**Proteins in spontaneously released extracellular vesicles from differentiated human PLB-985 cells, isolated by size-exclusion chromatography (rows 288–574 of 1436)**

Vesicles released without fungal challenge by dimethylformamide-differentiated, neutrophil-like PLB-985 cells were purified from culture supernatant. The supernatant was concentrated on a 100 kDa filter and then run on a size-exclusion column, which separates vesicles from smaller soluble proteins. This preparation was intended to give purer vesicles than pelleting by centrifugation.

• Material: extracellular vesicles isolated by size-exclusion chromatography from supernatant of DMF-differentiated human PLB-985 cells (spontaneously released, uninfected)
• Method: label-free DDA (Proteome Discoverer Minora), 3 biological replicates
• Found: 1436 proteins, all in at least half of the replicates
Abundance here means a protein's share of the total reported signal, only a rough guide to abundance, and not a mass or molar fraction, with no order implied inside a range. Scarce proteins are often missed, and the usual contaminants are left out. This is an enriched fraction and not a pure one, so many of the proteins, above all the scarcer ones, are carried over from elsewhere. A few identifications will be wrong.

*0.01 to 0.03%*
Abl interactor 1 (ABI1): annotated in: cytoplasm and nucleus; Acetyl-CoA acetyltransferase, cytosolic (ACAT2): annotated in: cytoplasm and cytosol; Aldehyde dehydrogenase family 16 member A1 (ALDH16A1); Acidic leucine-rich nuclear phosphoprotein 32 family member A (ANP32A): annotated in: nucleus and cytoplasm; AP-2 complex subunit mu (AP2M1): annotated in: cell membrane and membrane; Acylamino-acid-releasing enzyme (APEH): annotated in: cytoplasm; ADP-ribosylation factor 6 (ARF6): annotated in: cytoplasm and cytosol; Rho GTPase-activating protein 17 (ARHGAP17): annotated in: membrane and cytoplasm; Rho GDP-dissociation inhibitor 1 (ARHGDIA): annotated in: cytoplasm; Guanine nucleotide exchange factor H1 (ARHGEF2); ADP-ribosylation factor-like protein 8B (ARL8B): annotated in: late endosome membrane and lysosome; Actin-related protein 2/3 complex subunit 5 (ARPC5): annotated in: cytoplasm and cytoskeleton; Arrestin domain-containing protein 1 (ARRDC1): annotated in: cell membrane; Bifunctional purine biosynthesis protein ATIC (ATIC): annotated in: cytoplasm and cytosol; ATP synthase F(1) complex subunit alpha, mitochondrial (ATP5F1A): annotated in: mitochondrion and cell membrane; ATP synthase F(1) complex subunit beta, mitochondrial (ATP5F1B): annotated in: mitochondrion; V-type proton ATPase subunit (ATP6V0D1).
V-type proton ATPase catalytic subunit A (ATP6V1A): annotated in: cytoplasm and cytosol; V-type proton ATPase subunit B, brain isoform (ATP6V1B2): annotated in: apical cell membrane and melanosome; Barrier-to-autointegration factor (BANF1): annotated in: nucleus and chromosome; Brain acid soluble protein 1 (BASP1): annotated in: cell membrane and cell projection; Transmembrane protein C16orf54 (C16orf54): annotated in: membrane; Macrophage-capping protein (CAPG): annotated in: nucleus and cytoplasm; T-cell surface glycoprotein CD4 (CD4): annotated in: cell membrane; CD48 antigen (CD48): annotated in: cell membrane and membrane raft; Tetraspanin (CD81); Hsp90 co-chaperone Cdc37 (CDC37): annotated in: cytoplasm; Chitinase-3-like protein 1 (CHI3L1): annotated in: secreted and extracellular space; Charged multivesicular body protein 2a (CHMP2A): annotated in: late endosome membrane and nucleus; Charged multivesicular body protein 4b (CHMP4B): annotated in: cytoplasm and cytosol; Calcium and integrin-binding protein 1 (CIB1): annotated in: membrane and cell membrane; Citron Rho-interacting kinase (CIT): annotated in: cytoplasm; Chloride intracellular channel protein 4 (CLIC4): annotated in: cytoplasm and cytoskeleton; Cytosolic non-specific dipeptidase (CNDP2): annotated in: cytoplasm.
2',3'-cyclic-nucleotide 3'-phosphodiesterase (CNP): annotated in: membrane and melanosome; Complement receptor type 1 (CR1); Exportin-2 (CSE1L): annotated in: cytoplasm and nucleus; Dipeptidyl peptidase 1 (CTSC): annotated in: lysosome; Cathepsin Z (CTSZ): annotated in: lysosome; Cytochrome c (CYCS); Cytoplasmic FMR1-interacting protein (CYFIP2); Aspartate--tRNA ligase, cytoplasmic (DARS1): annotated in: cytoplasm and cytosol; Deoxyribose-phosphate aldolase (DERA): annotated in: cytoplasm and cytoplasmic granule; ATP-dependent RNA helicase A (DHX9): annotated in: nucleus and nucleoplasm; Protein diaphanous homolog 1 (DIAPH1): annotated in: cell membrane and cell projection; DnaJ homolog subfamily C member 5 (DNAJC5): annotated in: cytoplasm and cytosol; Dynamin-2 (DNM2): annotated in: cytoplasm and cytoskeleton; Dipeptidyl peptidase 2 (DPP7): annotated in: lysosome and cytoplasmic vesicle; Dihydropyrimidinase-related protein 2 (DPYSL2): annotated in: cytoplasm and cytosol; Cytoplasmic dynein 1 heavy chain 1 (DYNC1H1): annotated in: cytoplasm and cytoskeleton; Delta(3,5)-Delta(2,4)-dienoyl-CoA isomerase, mitochondrial (ECH1): annotated in: mitochondrion and peroxisome.
EF-hand domain-containing protein D2 (EFHD2): annotated in: membrane raft; Eukaryotic translation initiation factor 3 subunit H (EIF3H); Erlin-1 (ERLIN1): annotated in: endoplasmic reticulum; Endoplasmic reticulum resident protein 29 (ERP29): annotated in: endoplasmic reticulum and melanosome; Fatty acid-binding protein 5 (FABP5): annotated in: cytoplasm and nucleus; Low affinity immunoglobulin gamma Fc region receptor II-a (FCGR2A): annotated in: cell membrane; Peptidyl-prolyl cis-trans isomerase FKBP1A (FKBP1A): annotated in: cytoplasm and cytosol; Peptidyl-prolyl cis-trans isomerase FKBP4 (FKBP4): annotated in: cytoplasm and cytosol; Formin-like protein 1 (FMNL1): annotated in: cytoplasm and cell membrane; Diadenosine tetraphosphate synthetase (GARS1); Grancalcin (GCA): annotated in: cytoplasm and cytoplasmic granule membrane; Rab GDP dissociation inhibitor beta (GDI2): annotated in: cytoplasm and membrane; Gamma-glutamyl hydrolase (GGH): annotated in: secreted and extracellular space; Lactoylglutathione lyase (GLO1); Guanine nucleotide-binding protein G(I)/G(S)/G(T) subunit beta-2 (GNB2): annotated in: cytoplasm and perinuclear region; Guanine nucleotide-binding protein G(I)/G(S)/G(O) subunit gamma-10 (GNG10): annotated in: cell membrane; Guanine nucleotide-binding protein G(I)/G(S)/G(O) subunit gamma-2 (GNG2): annotated in: cell membrane.
Glucosamine-6-phosphate deaminase 1 (GNPDA1): annotated in: cytoplasm; Aspartate aminotransferase, cytoplasmic (GOT1): annotated in: cytoplasm; Aspartate aminotransferase, mitochondrial (GOT2): annotated in: mitochondrion and cell membrane; Growth factor receptor-bound protein 2 (GRB2): annotated in: nucleus and cytoplasm; Glutathione reductase, mitochondrial (GSR): annotated in: mitochondrion and cytoplasm; Glycogen [starch] synthase, muscle (GYS1); Histone H2A type 1-C (H2AC6): annotated in: nucleus and chromosome; Tyrosine-protein kinase (HCK); Histone deacetylase 2 (HDAC2): annotated in: nucleus and cytoplasm; Beta-hexosaminidase subunit alpha (HEXA): annotated in: lysosome; Beta-hexosaminidase subunit beta (HEXB): annotated in: lysosome and cytoplasmic vesicle; Hexokinase-3 (HK3); HLA class I histocompatibility antigen, B alpha chain (HLA-B): annotated in: cell membrane and endoplasmic reticulum; High mobility group protein B1 (HMGB1); High mobility group protein B2 (HMGB2): annotated in: nucleus and chromosome; Helix-destabilizing protein (HNRNPA1); Heterogeneous nuclear ribonucleoproteins A2/B1 (HNRNPA2B1).
Heterogeneous nuclear ribonucleoprotein K (HNRNPK): annotated in: cytoplasm and nucleus; Heterogeneous nuclear ribonucleoprotein U-like protein 2 (HNRNPUL2): annotated in: nucleus; Heat shock 70 kDa protein 1B (HSPA1B); Heat shock 70 kDa protein 4 (HSPA4): annotated in: cytoplasm; Voltage-gated hydrogen channel 1 (HVCN1): annotated in: cell membrane and apical cell membrane; Hypoxia up-regulated protein 1 (HYOU1): annotated in: endoplasmic reticulum; Isocitrate dehydrogenase [NADP] cytoplasmic (IDH1): annotated in: cytoplasm and cytosol; Interleukin enhancer-binding factor 3 (ILF3): annotated in: nucleus and nucleolus; Inosine-5'-monophosphate dehydrogenase 2 (IMPDH2); Ras GTPase-activating-like protein IQGAP2 (IQGAP2); IST1 homolog (IST1): annotated in: cytoplasmic vesicle and cytoplasm; Integrin alpha-4 (ITGA4): annotated in: membrane; Integrin alpha-X (ITGAX): annotated in: membrane; Voltage-gated potassium channel subunit beta-2 (KCNAB2): annotated in: cytoplasm and membrane; Importin subunit beta-1 (KPNB1): annotated in: cytoplasm and nucleus; GTPase KRas (KRAS): annotated in: cell membrane and endomembrane system; Lysosome-associated membrane glycoprotein 2 (LAMP2): annotated in: lysosome and endosome membrane.
Cytosol aminopeptidase (LAP3): annotated in: cytoplasm; Leucyl-tRNA synthetase (LARS1); Vesicular integral-membrane protein VIP36 (LMAN2): annotated in: endoplasmic reticulum and Golgi; Lamin-B1 (LMNB1): annotated in: nucleus; Leucyl-cystinyl aminopeptidase (LNPEP): annotated in: cell membrane and secreted; Lymphocyte-specific protein 1 (LSP1): annotated in: cell membrane; Leukocyte-specific transcript 1 protein (LST1): annotated in: membrane and Golgi; Leukotriene A-4 hydrolase (LTA4H): annotated in: cytoplasm; Tyrosine-protein kinase Lyn (LYN): annotated in: cell membrane and nucleus; Lysosomal alpha-mannosidase (MAN2B1): annotated in: lysosome; Maltase-glucoamylase (MGAM): annotated in: apical cell membrane; Macrophage migration inhibitory factor (MIF): annotated in: secreted and cytoplasm; C-1-tetrahydrofolate synthase, cytoplasmic (MTHFD1): annotated in: cytoplasm; Neutrophil cytosol factor 1 (NCF1): annotated in: cytoplasm and cytosol; Neutrophil cytosol factor 2 (NCF2): annotated in: cytoplasm; Neutrophil cytosol factor 4 (NCF4): annotated in: cytoplasm and cytosol; Protein Niban 1 (NIBAN1): annotated in: cytoplasm and membrane.
Nucleoside diphosphate kinase A (NME1): annotated in: cytoplasm and nucleus; Nucleoside diphosphate kinase (NME1-NME2); Aminopeptidase (NPEPPS); Neuroplastin (NPTN): annotated in: cell membrane and postsynaptic density; Vesicle-fusing ATPase (NSF): annotated in: cytoplasm; Osteoclast-stimulating factor 1 (OSTF1): annotated in: cytoplasm; Proliferation-associated protein 2G4 (PA2G4): annotated in: cytoplasm and nucleus; Polyadenylate-binding protein 1 (PABPC1); Bifunctional phosphoribosylaminoimidazole carboxylase/phosphoribosylaminoimidazole succinocarboxamide synthetase (PAICS); Non-specific serine/threonine protein kinase (PAK1); Proliferating cell nuclear antigen (PCNA): annotated in: nucleus; Programmed cell death protein 10 (PDCD10); Protein disulfide-isomerase A6 (PDIA6): annotated in: endoplasmic reticulum and cell membrane; Pyridoxal kinase (PDXK): annotated in: cytoplasm and cytosol; Phosphoglucomutase-1 (PGM1); Phosphopentomutase (PGM2): annotated in: cytoplasm and cytosol; Pyruvate kinase PKM (PKM): annotated in: cytoplasm and nucleus.
Proteolipid protein 2 (PLP2): annotated in: membrane; Plexin-B2 (PLXNB2): annotated in: cell membrane; Serine/threonine-protein phosphatase 2A 65 kDa regulatory subunit A alpha isoform (PPP2R1A): annotated in: cytoplasm and nucleus; Protein regulator of cytokinesis 1 (PRC1): annotated in: nucleus and cytoplasm; Thioredoxin-dependent peroxide reductase, mitochondrial (PRDX3): annotated in: mitochondrion and cytoplasm; Peroxiredoxin-5, mitochondrial (PRDX5): annotated in: mitochondrion and cytoplasm; Peroxiredoxin-6 (PRDX6): annotated in: cytoplasm and lysosome; DNA-dependent protein kinase catalytic subunit (PRKDC): annotated in: nucleus and nucleolus; Proteasome subunit alpha type-3 (PSMA3): annotated in: cytoplasm and nucleus; Proteasome subunit alpha type-6 (PSMA6): annotated in: cytoplasm and nucleus; Proteasome subunit beta type-2 (PSMB2): annotated in: cytoplasm and nucleus; Proteasome subunit beta type-3 (PSMB3): annotated in: cytoplasm and nucleus; Proteasome subunit beta type-4 (PSMB4): annotated in: cytoplasm and nucleus; Proteasome subunit beta type-6 (PSMB6): annotated in: cytoplasm and nucleus; Proteasome subunit beta type-7 (PSMB7): annotated in: cytoplasm and nucleus; Transcriptional activator protein Pur-alpha (PURA): annotated in: nucleus; Ras-related protein Rab-14 (RAB14): annotated in: recycling endosome and early endosome membrane.
Ras-related protein Rab-35 (RAB35); Ras-related protein Rab-5C (RAB5C): annotated in: cell membrane and early endosome membrane; Ras-related protein Rab-6A (RAB6A): annotated in: Golgi and cytoplasmic vesicle; Ras-related C3 botulinum toxin substrate 1 (RAC1): annotated in: cell membrane and melanosome; Rac GTPase-activating protein 1 (RACGAP1): annotated in: nucleus and cytoplasm; Small ribosomal subunit protein RACK1 (RACK1): annotated in: cell membrane and cytoplasm; Ras-related protein Ral-B (RALB): annotated in: cell membrane and midbody; Ras-related protein Rap-1A (RAP1A): annotated in: cell membrane and cytoplasm; Ras-related protein Rap-1b (RAP1B): annotated in: cell membrane and cytoplasm; Ras-related protein Rap-2b (RAP2B): annotated in: recycling endosome membrane; Ras-related protein Rap-2c (RAP2C): annotated in: cytoplasm and recycling endosome membrane; Arginine--tRNA ligase, cytoplasmic (RARS1): annotated in: cytoplasm and cytosol; Ras GTPase-activating protein 3 (RASA3): annotated in: cell membrane; Regulator of G-protein signaling 19 (RGS19): annotated in: membrane; Aminopeptidase B (RNPEP); Large ribosomal subunit protein uL5 (RPL11): annotated in: nucleus and nucleolus; 60S ribosomal protein L19 (RPL19).
60S ribosomal protein L21 (RPL21); 60S ribosomal protein L23a (RPL23A); Large ribosomal subunit protein eL24 (RPL24): annotated in: cytoplasm; 60S ribosomal protein L28 (RPL28); 60S ribosomal protein L29 (RPL29); 60S ribosomal protein L30 (RPL30); 60S ribosomal protein L5 (RPL5); Large ribosomal subunit protein P2 (RPLP2); Dolichyl-diphosphooligosaccharide--protein glycosyltransferase subunit 1 (RPN1): annotated in: endoplasmic reticulum and melanosome; Small ribosomal subunit protein uS15 (RPS13): annotated in: cytoplasm and nucleus; 40S ribosomal protein S14 (RPS14); Small ribosomal subunit protein uS10 (RPS20): annotated in: cytoplasm; Small ribosomal subunit protein uS12 (RPS23): annotated in: cytoplasm and cytosol; Small ribosomal subunit protein eS26 (RPS26): annotated in: cytoplasm and cytosol; Small ribosomal subunit protein eS6 (RPS6): annotated in: cytoplasm and nucleus; Small ribosomal subunit protein eS7 (RPS7): annotated in: cytoplasm and cytoskeleton; Small ribosomal subunit protein uS2 (RPSA): annotated in: cell membrane and cytoplasm.
Ribosomal L1 domain-containing protein 1 (RSL1D1): annotated in: nucleus and nucleolus; Reticulon (RTN4); Protein S100-A6 (S100A6): annotated in: nucleus and cytoplasm; Secretory carrier-associated membrane protein 2 (SCAMP2): annotated in: Golgi and recycling endosome membrane; Secretory carrier-associated membrane protein 3 (SCAMP3): annotated in: membrane; Septin-2 (SEPTIN2): annotated in: cytoplasm and cytoskeleton; Protein SET (SET): annotated in: cytoplasm and cytosol; Splicing factor, proline- and glutamine-rich (SFPQ): annotated in: nucleus and cytoplasm; Tyrosine-protein phosphatase non-receptor type substrate 1 (SIRPA): annotated in: membrane; Solute carrier family 2, facilitated glucose transporter member 3 (SLC2A3): annotated in: cell membrane and perikaryon; Choline transporter-like protein 1 (SLC44A1): annotated in: cell membrane and mitochondrion; Synaptosomal-associated protein 23 (SNAP23): annotated in: cell membrane and synapse; Small nuclear ribonucleoprotein Sm D2 (SNRPD2): annotated in: cytoplasm and cytosol; Sorting nexin-5 (SNX5): annotated in: endosome and early endosome; Sorbitol dehydrogenase (SORD): annotated in: mitochondrion and cell projection; Spectrin beta chain, non-erythrocytic 1 (SPTBN1): annotated in: cytoplasm and cytoskeleton; Serglycin (SRGN): annotated in: cytoplasmic granule and cytolytic granule.
Lupus La protein (SSB): annotated in: nucleus; Stress-induced-phosphoprotein 1 (STIP1): annotated in: cytoplasm and nucleus; Serine/threonine-protein kinase 26 (STK26); Syntaxin-4 (STX4): annotated in: cell membrane and cell projection; Syntaxin-binding protein 3 (STXBP3): annotated in: cytoplasm and cytosol; Activated RNA polymerase II transcriptional coactivator p15 (SUB1): annotated in: nucleus; Tyrosine-protein kinase SYK (SYK): annotated in: cell membrane and cytoplasm; Synaptogyrin-2 (SYNGR2): annotated in: cytoplasmic vesicle membrane and cytoplasmic vesicle; Serine/threonine-protein kinase TAO3 (TAOK3): annotated in: cytoplasm and cell membrane; Threonine--tRNA ligase 1, cytoplasmic (TARS1): annotated in: cytoplasm; Transferrin receptor protein 1 (TFRC): annotated in: cell membrane and melanosome; Transmembrane channel-like protein 6 (TMC6): annotated in: endoplasmic reticulum and Golgi; Transmembrane channel-like protein 8 (TMC8): annotated in: endoplasmic reticulum and Golgi; Cell cycle control protein 50A (TMEM30A): annotated in: membrane and cell membrane; Tumor necrosis factor alpha-induced protein 8 (TNFAIP8): annotated in: cytoplasm; Tumor susceptibility gene 101 protein (TSG101); Translin (TSN): annotated in: cytoplasm and nucleus.
Tetraspanin-14 (TSPAN14): annotated in: cell membrane; Thioredoxin (TXN): annotated in: nucleus and cytoplasm; Ubiquitin-conjugating enzyme E2 N (UBE2N): annotated in: nucleus and cytoplasm; Vasodilator-stimulated phosphoprotein (VASP): annotated in: cytoplasm and cytoskeleton; Vacuolar protein sorting-associated protein 35 (VPS35): annotated in: cytoplasm and membrane; Tryptophan--tRNA ligase, cytoplasmic (WARS1): annotated in: cytoplasm; Actin-binding protein WASF2 (WASF2): annotated in: cytoplasm and cytoskeleton; Y-box-binding protein 1 (YBX1); 14-3-3 protein theta (YWHAQ): annotated in: cytoplasm.

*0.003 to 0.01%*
Alanine--tRNA ligase (AARS1); Actin, cytoplasmic 2 (ACTG1): annotated in: cytoplasm and cytoskeleton; Adenylosuccinate lyase (ADSL); Arachidonate 5-lipoxygenase-activating protein (ALOX5AP); AP-1 complex subunit mu-1 (AP1M1): annotated in: Golgi and cytoplasmic vesicle; Adipocyte plasma membrane-associated protein (APMAP): annotated in: membrane; V-type proton ATPase 116 kDa subunit a 1 (ATP6V0A1): annotated in: cytoplasmic vesicle and clathrin-coated vesicle membrane; V-type proton ATPase subunit E 1 (ATP6V1E1): annotated in: apical cell membrane and cytoplasmic vesicle; Bleomycin hydrolase (BLMH): annotated in: cytoplasm and cytoplasmic granule; Cullin-associated NEDD8-dissociated protein 1 (CAND1): annotated in: cytoplasm and nucleus; Leukocyte antigen CD37 (CD37): annotated in: cell membrane; Complement decay-accelerating factor (CD55).
Coatomer subunit alpha (COPA): annotated in: cytoplasm and Golgi; Copine-1 (CPNE1); D-dopachrome decarboxylase (DDT): annotated in: cytoplasm; RNA helicase (DDX17); DEK oncogene (DNA binding), isoform CRA_b (DEK); DnaJ homolog subfamily C member 13 (DNAJC13): annotated in: early endosome and early endosome membrane; Dipeptidyl peptidase 3 (DPP3); Desmoplakin (DSP): annotated in: cell junction and desmosome; Destrin (DSTN); Elongation factor 1-delta (EEF1D): annotated in: nucleus; Protein 4.1 (EPB41); Endoplasmic reticulum resident protein 44 (ERP44): annotated in: endoplasmic reticulum.
Beta-galactosidase (GLB1): annotated in: lysosome and cytoplasm; Glutamate dehydrogenase 1, mitochondrial (GLUD1): annotated in: mitochondrion and endoplasmic reticulum; Histidine triad nucleotide-binding protein 1 (HINT1); High mobility group protein HMG-I/HMG-Y (HMGA1): annotated in: nucleus and chromosome; Interleukin-1 receptor accessory protein (IL1RAP): annotated in: cell membrane and secreted; Phosphatidylinositol 3,4,5-trisphosphate 5-phosphatase 1 (INPP5D): annotated in: cytoplasm and cell membrane; Protein ERGIC-53 (LMAN1): annotated in: endoplasmic reticulum and Golgi; Leukotriene B4 receptor 1 (LTB4R): annotated in: cell membrane; Non-POU domain-containing octamer-binding protein (NONO); Poly [ADP-ribose] polymerase 1 (PARP1): annotated in: chromosome and nucleus; Peflin (PEF1): annotated in: cytoplasm and endoplasmic reticulum; D-3-phosphoglycerate dehydrogenase (PHGDH).
1-phosphatidylinositol 4,5-bisphosphate phosphodiesterase beta-3 (PLCB3): annotated in: cytoplasm and membrane; Glucosidase 2 subunit beta (PRKCSH); Myeloblastin (PRTN3); Proteasome subunit alpha type-2 (PSMA2): annotated in: cytoplasm and nucleus; Proteasome subunit beta type-5 (PSMB5): annotated in: cytoplasm and nucleus; 26S proteasome non-ATPase regulatory subunit 2 (PSMD2); Ras-related protein Rab-8A (RAB8A): annotated in: cell membrane and Golgi; Ras-related protein Rab-8B (RAB8B); Small ribosomal subunit protein eS27 (RPS27): annotated in: cytoplasm and nucleus; RuvB-like 1 (RUVBL1): annotated in: nucleus and nucleoplasm; RuvB-like 2 (RUVBL2): annotated in: nucleus and nucleoplasm; Sialic acid-binding Ig-like lectin 5 (SIGLEC5): annotated in: membrane.
U1 small nuclear ribonucleoprotein A (SNRPA): annotated in: nucleus; TBC1 domain family member 10B (TBC1D10B): annotated in: cytoplasm and cell membrane; Transmembrane emp24 domain-containing protein 10 (TMED10): annotated in: endoplasmic reticulum and Golgi; Thioredoxin-disulfide reductase (TXNRD1); DNAX-activation protein 12 (TYROBP); Ubiquitin-conjugating enzyme E2 L3 (UBE2L3): annotated in: nucleus and cytoplasm; Uncharacterized protein (Uncharacterized); Synaptic vesicle membrane protein VAT-1 homolog (VAT1): annotated in: cytoplasm and mitochondrion; Vacuolar protein sorting-associated protein 4B (VPS4B): annotated in: late endosome membrane.